BV898_13930 (S-adenosylmethionine synthase) in Hypsibius exemplaris

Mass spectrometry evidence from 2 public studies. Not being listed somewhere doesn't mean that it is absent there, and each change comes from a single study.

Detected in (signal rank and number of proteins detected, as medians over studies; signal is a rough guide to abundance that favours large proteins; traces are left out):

whole body [#220 of 2000 (1 study)]
whole organism [#600 of 2700 (1 study)]

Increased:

whole adult Hypsibius exemplaris tardigrades; 500 Gy gamma irradiation with 18 h recovery vs untreated: 1.7x (n=3)